# BP2012, DUF2863 family protein, Bordetella pertussis

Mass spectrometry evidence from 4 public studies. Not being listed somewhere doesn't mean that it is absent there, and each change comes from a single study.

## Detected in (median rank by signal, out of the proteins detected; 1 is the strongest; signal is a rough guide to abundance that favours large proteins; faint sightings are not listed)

  cultured cells | #740 of 1500 (4 studies, 540 to 990)

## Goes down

  hfq deletion vs wild type, both in iron-depleted medium — Bordetella pertussis Tohama I cultured in Steiner-Scholte medium — 1.8x (n=4)
  iron-depleted vs iron-replete medium, hfq mutant — Bordetella pertussis Tohama I cultured in Steiner-Scholte medium — 1.8x (n=4)